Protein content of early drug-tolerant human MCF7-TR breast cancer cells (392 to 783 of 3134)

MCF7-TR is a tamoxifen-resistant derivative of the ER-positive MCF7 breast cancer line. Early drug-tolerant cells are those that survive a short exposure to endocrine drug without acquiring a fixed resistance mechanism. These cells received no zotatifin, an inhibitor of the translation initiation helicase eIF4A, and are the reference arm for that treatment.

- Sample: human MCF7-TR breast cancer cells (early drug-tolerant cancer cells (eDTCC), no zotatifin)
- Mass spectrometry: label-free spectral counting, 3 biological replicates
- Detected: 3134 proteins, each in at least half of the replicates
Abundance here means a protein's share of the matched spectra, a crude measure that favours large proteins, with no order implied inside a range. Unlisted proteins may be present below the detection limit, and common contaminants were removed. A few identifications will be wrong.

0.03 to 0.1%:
- ABCF1 ATP-binding cassette sub-family F member 1
- ACAA1 3-ketoacyl-CoA thiolase, peroxisomal
- ACAD9 Complex I assembly factor ACAD9, mitochondrial
- ACIN1 Apoptotic chromatin condensation inducer in the nucleus
- ACTN2 Alpha-actinin-2
- ACTR3 Actin-related protein 3
- AFG3L2 Mitochondrial inner membrane m-AAA protease component AFG3L2
- AGR2 Anterior gradient protein 2 homolog
- AHSA1 Activator of 90 kDa heat shock protein ATPase homolog 1
- AIMP1 Aminoacyl tRNA synthase complex-interacting multifunctional protein 1
- AK3 GTP:AMP phosphotransferase AK3, mitochondrial
- ALDH1L2 Mitochondrial 10-formyltetrahydrofolate dehydrogenase
- ALDH5A1 Succinate-semialdehyde dehydrogenase, mitochondrial
- ALYREF THO complex subunit 4
- ANP32A Acidic leucine-rich nuclear phosphoprotein 32 family member A
- AP1G1 AP-1 complex subunit gamma-1
- AP2A1 AP-2 complex subunit alpha-1
- AP2A2 AP-2 complex subunit alpha-2
- AP3D1 AP-3 complex subunit delta-1
- APEH Acylamino-acid-releasing enzyme
- APEX1 DNA repair nuclease/redox regulator APEX1
- APMAP Adipocyte plasma membrane-associated protein
- ARF5 ADP-ribosylation factor 5
- ARHGAP1 Rho GTPase-activating protein 1
- ARL3 ADP-ribosylation factor-like protein 3
- ARMT1 Damage-control phosphatase ARMT1
- ASS1 Argininosuccinate synthase
- ATP13A1 Endoplasmic reticulum transmembrane helix translocase
- ATP1A2 Sodium/potassium-transporting ATPase subunit alpha-2
- ATP2A3 Sarcoplasmic/endoplasmic reticulum calcium ATPase 3
- ATP5PO ATP synthase peripheral stalk subunit OSCP, mitochondrial
- ATP6V1C1 V-type proton ATPase subunit C 1
- ATXN10 Ataxin-10
- BAG3 BAG family molecular chaperone regulator 3
- BAG6 Large proline-rich protein BAG6
- BLVRA Biliverdin reductase A
- C1QBP Complement component 1 Q subcomponent-binding protein, mitochondrial
- CAP1 Adenylyl cyclase-associated protein 1
- CAPZB F-actin-capping protein subunit beta
- CBR1 Carbonyl reductase [NADPH] 1
- CBX3 Chromobox protein homolog 3
- CCAR2 Cell cycle and apoptosis regulator protein 2
- CDC42BPB Serine/threonine-protein kinase MRCK beta
- CDV3 Protein CDV3 homolog
- CHD5 Chromodomain-helicase-DNA-binding protein 5
- CKAP5 Cytoskeleton-associated protein 5
- CLIC4 Chloride intracellular channel protein 4
- CMPK2 UMP-CMP kinase 2, mitochondrial
- CNOT1 CCR4-NOT transcription complex subunit 1
- CNPY2 Protein canopy homolog 2
- COPE Coatomer subunit epsilon
- COPG2 Coatomer subunit gamma-2
- COPS4 COP9 signalosome complex subunit 4
- CPNE3 Copine-3
- CRABP2 Cellular retinoic acid-binding protein 2
- CS Citrate synthase, mitochondrial
- CSDE1 Cold shock domain-containing protein E1
- CSNK2A1 Casein kinase II subunit alpha
- CTNND1 Catenin delta-1
- CTPS1 CTP synthase 1
- CYC1 Cytochrome c1, heme protein, mitochondrial
- DBNL Drebrin-like protein
- DCTN1 Dynactin subunit 1
- DCTPP1 dCTP pyrophosphatase 1
- DCXR L-xylulose reductase
- DDX17 Probable ATP-dependent RNA helicase DDX17
- DDX19B ATP-dependent RNA helicase DDX19B
- DDX21 Nucleolar RNA helicase 2
- DDX24 ATP-dependent RNA helicase DDX24
- DDX6 Probable ATP-dependent RNA helicase DDX6
- DHRS2 Dehydrogenase/reductase SDR family member 2, mitochondrial
- DHX15 ATP-dependent RNA helicase DHX15
- DIAPH1 Protein diaphanous homolog 1
- DKC1 H/ACA ribonucleoprotein complex subunit DKC1
- DLD Dihydrolipoyl dehydrogenase, mitochondrial
- DLST Dihydrolipoyllysine-residue succinyltransferase component of 2-oxoglutarate dehydrogenase complex, mitochondrial
- DNAAF5 Dynein axonemal assembly factor 5
- DNAJA2 DnaJ homolog subfamily A member 2
- DNM1L Dynamin-1-like protein
- DNPH1 5-hydroxymethyl-dUMP N-hydrolase
- DPYSL2 Dihydropyrimidinase-related protein 2
- DTX3L E3 ubiquitin-protein ligase DTX3L
- ECHS1 Enoyl-CoA hydratase, mitochondrial
- ECI2 Enoyl-CoA delta isomerase 2
- EEA1 Early endosome antigen 1
- EIF2AK2 Interferon-induced, double-stranded RNA-activated protein kinase
- EIF2B5 Translation initiation factor eIF2B subunit epsilon
- EIF2S2 Eukaryotic translation initiation factor 2 subunit 2
- EIF3C Eukaryotic translation initiation factor 3 subunit C
- EIF3I Eukaryotic translation initiation factor 3 subunit I
- EIF3L Eukaryotic translation initiation factor 3 subunit L
- EIF3M Eukaryotic translation initiation factor 3 subunit M
- EIF4A3 Eukaryotic initiation factor 4A-III
- EIF4B Eukaryotic translation initiation factor 4B
- EIF4G2 Eukaryotic translation initiation factor 4 gamma 2
- EIF6 Eukaryotic translation initiation factor 6
- ELP1 Elongator complex protein 1
- EPCAM Epithelial cell adhesion molecule
- EPS15 Epidermal growth factor receptor substrate 15
- EPS15L1 Epidermal growth factor receptor substrate 15-like 1
- ERO1A ERO1-like protein alpha
- ERP29 Endoplasmic reticulum resident protein 29
- ERP44 Endoplasmic reticulum resident protein 44
- ESYT2 Extended synaptotagmin-2
- ETF1 Eukaryotic peptide chain release factor subunit 1
- FAF2 FAS-associated factor 2
- FARSA Phenylalanine--tRNA ligase alpha subunit
- FH Fumarate hydratase, mitochondrial
- FLNC Filamin-C
- FLOT1 Flotillin-1
- FLOT2 Flotillin-2
- FMR1 Fragile X messenger ribonucleoprotein 1
- FTSJ3 pre-rRNA 2'-O-ribose RNA methyltransferase FTSJ3
- FUBP1 Far upstream element-binding protein 1
- FUBP3 Far upstream element-binding protein 3
- GALK1 Galactokinase
- GATD3 Glutamine amidotransferase-like class 1 domain-containing protein 3, mitochondrial
- GLG1 Golgi apparatus protein 1
- GLO1 Lactoylglutathione lyase
- GLUD1 Glutamate dehydrogenase 1, mitochondrial
- GMPS GMP synthase [glutamine-hydrolyzing]
- GNA13 Guanine nucleotide-binding protein subunit alpha-13
- GNAI2 Guanine nucleotide-binding protein G(i) subunit alpha-2
- GNAS Guanine nucleotide-binding protein G(s) subunit alpha isoforms short
- GNB1 Guanine nucleotide-binding protein G(I)/G(S)/G(T) subunit beta-1
- GNB2 Guanine nucleotide-binding protein G(I)/G(S)/G(T) subunit beta-2
- GOLGB1 Golgin subfamily B member 1
- GOT1 Aspartate aminotransferase, cytoplasmic
- GSPT1 Eukaryotic peptide chain release factor GTP-binding subunit ERF3A
- GTF2I General transcription factor II-I
- H1-2 Histone H1.2
- H2AC1 Histone H2A type 1-A
- H2AX Histone H2AX
- H2AZ1 Histone H2A.Z
- H2AZ2 Histone H2A.V
- HACD3 Very-long-chain (3R)-3-hydroxyacyl-CoA dehydratase 3
- HCFC1 Host cell factor 1
- HDGF Hepatoma-derived growth factor
- HEATR1 HEAT repeat-containing protein 1
- HEATR6 HEAT repeat-containing protein 6
- HINT2 Adenosine 5'-monophosphoramidase HINT2
- HLA-C HLA class I histocompatibility antigen, C alpha chain
- HMGB1 High mobility group protein B1
- HNRNPA3 Heterogeneous nuclear ribonucleoprotein A3
- HNRNPD Heterogeneous nuclear ribonucleoprotein D0
- HNRNPH2 Heterogeneous nuclear ribonucleoprotein H2
- HNRNPL Heterogeneous nuclear ribonucleoprotein L
- HNRNPUL1 Heterogeneous nuclear ribonucleoprotein U-like protein 1
- HP1BP3 Heterochromatin protein 1-binding protein 3
- HPRT1 Hypoxanthine-guanine phosphoribosyltransferase
- HSPA4L Heat shock 70 kDa protein 4L
- HSPE1 10 kDa heat shock protein, mitochondrial
- IARS2 Isoleucine--tRNA ligase, mitochondrial
- IDH1 Isocitrate dehydrogenase [NADP] cytoplasmic
- IMPDH1 Inosine-5'-monophosphate dehydrogenase 1
- IPO7 Importin-7
- ITPR3 Inositol 1,4,5-trisphosphate-gated calcium channel ITPR3
- JUP Junction plakoglobin
- KPNA1 Importin subunit alpha-5
- LCP1 Plastin-2
- LETM1 Mitochondrial proton/calcium exchanger protein
- LGALS3BP Galectin-3-binding protein
- LLGL2 LLGL scribble cell polarity complex component 2
- LMAN1 Protein ERGIC-53
- LMAN2 Vesicular integral-membrane protein VIP36
- LMNB2 Lamin-B2
- LONP1 Lon protease homolog, mitochondrial
- LRRC47 Leucine-rich repeat-containing protein 47
- LRRC59 Leucine-rich repeat-containing protein 59
- LUC7L2 Putative RNA-binding protein Luc7-like 2
- MACROH2A2 Core histone macro-H2A.2
- MAGED2 Melanoma-associated antigen D2
- MAP4 Microtubule-associated protein 4
- MCM2 DNA replication licensing factor MCM2
- MCM3 DNA replication licensing factor MCM3
- MCM4 DNA replication licensing factor MCM4
- MCM5 DNA replication licensing factor MCM5
- MCM6 DNA replication licensing factor MCM6
- ME1 NADP-dependent malic enzyme
- MTDH Protein LYRIC
- MYH9 Myosin-9
- MYO1B Unconventional myosin-Ib
- MYO5A Unconventional myosin-Va
- NAMPT Nicotinamide phosphoribosyltransferase
- NANS N-acetylneuraminate-9-phosphate synthase
- NAP1L1 Nucleosome assembly protein 1-like 1
- NAPA Alpha-soluble NSF attachment protein
- NDUFV1 NADH dehydrogenase [ubiquinone] flavoprotein 1, mitochondrial
- NHERF1 Na(+)/H(+) exchange regulatory cofactor NHE-RF1
- NLN Neurolysin, mitochondrial
- NOMO3 BOS complex subunit NOMO3
- NOP58 Nucleolar protein 58
- NRAS GTPase NRas
- NSUN2 RNA cytosine C(5)-methyltransferase NSUN2
- NUCB2 Nucleobindin-2
- NUDCD1 NudC domain-containing protein 1
- NUP155 Nuclear pore complex protein Nup155
- NUP205 Nuclear pore complex protein Nup205
- NUP210 Nuclear pore membrane glycoprotein 210
- NUP93 Nuclear pore complex protein Nup93
- OAS1 2'-5'-oligoadenylate synthase 1
- OASL 2'-5'-oligoadenylate synthase-like protein
- OAT Ornithine aminotransferase, mitochondrial
- OGDH 2-oxoglutarate dehydrogenase complex component E1
- OGFR Opioid growth factor receptor
- OLA1 Obg-like ATPase 1
- OPA1 Dynamin-like GTPase OPA1, mitochondrial
- OSBP Oxysterol-binding protein 1
- PARK7 Parkinson disease protein 7
- PARP10 Protein mono-ADP-ribosyltransferase PARP10
- PC Pyruvate carboxylase, mitochondrial
- PCBP2 Poly(rC)-binding protein 2
- PDCD11 Protein RRP5 homolog
- PDIA5 Protein disulfide-isomerase A5
- PDS5A Sister chromatid cohesion protein PDS5 homolog A
- PDXDC1 Pyridoxal-dependent decarboxylase domain-containing protein 1
- PDXK Pyridoxal kinase
- PELP1 Proline-, glutamic acid- and leucine-rich protein 1
- PGAM1 Phosphoglycerate mutase 1
- PGD 6-phosphogluconate dehydrogenase, decarboxylating
- PGM1 Phosphoglucomutase-1
- PGM3 Phosphoacetylglucosamine mutase
- PITRM1 Presequence protease, mitochondrial
- PLAA Phospholipase A-2-activating protein
- PMPCB Mitochondrial-processing peptidase subunit beta
- PNP Purine nucleoside phosphorylase
- PNPO Pyridoxine-5'-phosphate oxidase
- PNPT1 Polyribonucleotide nucleotidyltransferase 1, mitochondrial
- POR NADPH--cytochrome P450 reductase
- POTEJ POTE ankyrin domain family member J
- PPA2 Inorganic pyrophosphatase 2, mitochondrial
- PPP6R3 Serine/threonine-protein phosphatase 6 regulatory subunit 3
- PRDX5 Peroxiredoxin-5, mitochondrial
- PREP Prolyl endopeptidase
- PRKAR2A cAMP-dependent protein kinase type II-alpha regulatory subunit
- PRKCD Protein kinase C delta type
- PRMT1 Protein arginine N-methyltransferase 1
- PRPF6 Pre-mRNA-processing factor 6
- PSMA1 Proteasome subunit alpha type-1
- PSMA2 Proteasome subunit alpha type-2
- PSMA3 Proteasome subunit alpha type-3
- PSMA4 Proteasome subunit alpha type-4
- PSMA6 Proteasome subunit alpha type-6
- PSMA7 Proteasome subunit alpha type-7
- PSMB1 Proteasome subunit beta type-1
- PSMB4 Proteasome subunit beta type-4
- PSMB5 Proteasome subunit beta type-5
- PSMC1 26S proteasome regulatory subunit 4
- PSMC3 26S proteasome regulatory subunit 6A
- PSMC4 26S proteasome regulatory subunit 6B
- PSMC6 26S proteasome regulatory subunit 10B
- PSMD12 26S proteasome non-ATPase regulatory subunit 12
- PSMD3 26S proteasome non-ATPase regulatory subunit 3
- PSMD5 26S proteasome non-ATPase regulatory subunit 5
- PSMD6 26S proteasome non-ATPase regulatory subunit 6
- PSMD7 26S proteasome non-ATPase regulatory subunit 7
- PTMS Parathymosin
- PTPN1 Tyrosine-protein phosphatase non-receptor type 1
- PTPRF Receptor-type tyrosine-protein phosphatase F
- PTRH2 Peptidyl-tRNA hydrolase 2, mitochondrial
- PUF60 Poly(U)-binding-splicing factor PUF60
- QARS1 Glutamine--tRNA ligase
- RAB10 Ras-related protein Rab-10
- RAB11B Ras-related protein Rab-11B
- RAB14 Ras-related protein Rab-14
- RAB18 Ras-related protein Rab-18
- RAB2A Ras-related protein Rab-2A
- RAB3D Ras-related protein Rab-3D
- RAB6A Ras-related protein Rab-6A
- RAB8A Ras-related protein Rab-8A
- RAN GTP-binding nuclear protein Ran
- RAP1A Ras-related protein Rap-1A
- RAP1B Ras-related protein Rap-1b
- RBBP7 Histone-binding protein RBBP7
- RCC2 Protein RCC2
- RCN2 Reticulocalbin-2
- RHOA Transforming protein RhoA
- RHOT2 Mitochondrial Rho GTPase 2
- RNPEP Aminopeptidase B
- RPL10A Large ribosomal subunit protein uL1
- RPL12 Large ribosomal subunit protein uL11
- RPL13 Large ribosomal subunit protein eL13
- RPL13A Large ribosomal subunit protein uL13
- RPL18 Large ribosomal subunit protein eL18
- RPL30 Large ribosomal subunit protein eL30
- RPL4 Large ribosomal subunit protein uL4
- RPL5 Large ribosomal subunit protein uL18
- RPL6 Large ribosomal subunit protein eL6
- RPL7 Large ribosomal subunit protein uL30
- RPL8 Large ribosomal subunit protein uL2
- RPL9 Large ribosomal subunit protein uL6
- RPLP2 Large ribosomal subunit protein P2
- RPS12 Small ribosomal subunit protein eS12
- RPS18 Small ribosomal subunit protein uS13
- RPS2 Small ribosomal subunit protein uS5
- RPS24 Small ribosomal subunit protein eS24
- RPS7 Small ribosomal subunit protein eS7
- RPS8 Small ribosomal subunit protein eS8
- RRP12 RRP12-like protein
- RTCB RNA-splicing ligase RtcB homolog
- RTN4 Reticulon-4
- RTRAF RNA transcription, translation and transport factor protein
- S100A11 Protein S100-A11
- SAMHD1 Deoxynucleoside triphosphate triphosphohydrolase SAMHD1
- SARS1 Serine--tRNA ligase, cytoplasmic
- SCFD1 Sec1 family domain-containing protein 1
- SCRN1 Secernin-1
- SEC23B Protein transport protein Sec23B
- SEC24C Protein transport protein Sec24C
- SEC31A Protein transport protein Sec31A
- SEPTIN11 Septin-11
- SEPTIN7 Septin-7
- SEPTIN9 Septin-9
- SERPINB1 Leukocyte elastase inhibitor
- SERPINH1 Serpin H1
- SET Protein SET
- SF3A1 Splicing factor 3A subunit 1
- SF3B2 Splicing factor 3B subunit 2
- SFN 14-3-3 protein sigma
- SFPQ Splicing factor, proline- and glutamine-rich
- SFXN1 Sideroflexin-1
- SHTN1 Shootin-1
- SLC1A5 Neutral amino acid transporter B(0)
- SLC25A10 Mitochondrial dicarboxylate carrier
- SLC25A24 Mitochondrial adenyl nucleotide antiporter SLC25A24
- SLC25A4 ADP/ATP translocase 1
- SLC25A6 ADP/ATP translocase 3
- SMARCA5 SWI/SNF-related matrix-associated actin-dependent regulator of chromatin subfamily A member 5
- SNRNP70 U1 small nuclear ribonucleoprotein 70 kDa
- SNRPD1 Small nuclear ribonucleoprotein Sm D1
- SNX2 Sorting nexin-2
- SOD1 Superoxide dismutase [Cu-Zn]
- SPTBN1 Spectrin beta chain, non-erythrocytic 1
- SPTBN2 Spectrin beta chain, non-erythrocytic 2
- SRM Spermidine synthase
- SRP68 Signal recognition particle subunit SRP68
- SRP72 Signal recognition particle subunit SRP72
- SRRM2 Serine/arginine repetitive matrix protein 2
- SRSF1 Serine/arginine-rich splicing factor 1
- STARD10 START domain-containing protein 10
- STAT2 Signal transducer and activator of transcription 2
- STOML2 Stomatin-like protein 2, mitochondrial
- STRAP Serine-threonine kinase receptor-associated protein
- SUCLG2 Succinate--CoA ligase [GDP-forming] subunit beta, mitochondrial
- SUPT16H FACT complex subunit SPT16
- SYAP1 Synapse-associated protein 1
- TACO1 Translational activator of cytochrome c oxidase 1
- TAGLN2 Transgelin-2
- TAP2 Antigen peptide transporter 2
- TAPBP Tapasin
- TBCD Tubulin-specific chaperone D
- TEX10 Testis-expressed protein 10
- TKFC Triokinase/FMN cyclase
- TMED10 Transmembrane emp24 domain-containing protein 10
- TMED2 Transmembrane emp24 domain-containing protein 2
- TMED7 Transmembrane emp24 domain-containing protein 7
- TMED9 Transmembrane emp24 domain-containing protein 9
- TMEM43 Transmembrane protein 43
- TNPO1 Transportin-1
- TNPO2 Transportin-2
- TOMM40 Mitochondrial import receptor subunit TOM40 homolog
- TOMM70 Mitochondrial import receptor subunit TOM70
- TOP1 DNA topoisomerase 1
- TOP2B DNA topoisomerase 2-beta
- TPD52 Tumor protein D52
- TPD52L2 Tumor protein D54
- TPM1 Tropomyosin alpha-1 chain
- TPM4 Tropomyosin alpha-4 chain
- TRIM33 E3 ubiquitin-protein ligase TRIM33
- TRIP11 Thyroid receptor-interacting protein 11
- TRIP13 Pachytene checkpoint protein 2 homolog
- TTLL12 Tubulin--tyrosine ligase-like protein 12
- TWF1 Twinfilin-1
- TWF2 Twinfilin-2
- U2AF2 Splicing factor U2AF 65 kDa subunit
- UBA2 SUMO-activating enzyme subunit 2
- UBE2L3 Ubiquitin-conjugating enzyme E2 L3
- UBE2N Ubiquitin-conjugating enzyme E2 N
- UBTF Nucleolar transcription factor 1
- UNC45A Protein unc-45 homolog A
- UPF1 Regulator of nonsense transcripts 1
- USO1 General vesicular transport factor p115
- USP7 Ubiquitin carboxyl-terminal hydrolase 7
- VGF Neurosecretory protein VGF
- WFS1 Wolframin
- XPO5 Exportin-5
- XPO7 Exportin-7
- YBX1 Y-box-binding protein 1
- YBX2 Y-box-binding protein 2
- YBX3 Y-box-binding protein 3
- YWHAG 14-3-3 protein gamma
- ZC3HAV1 Zinc finger CCCH-type antiviral protein 1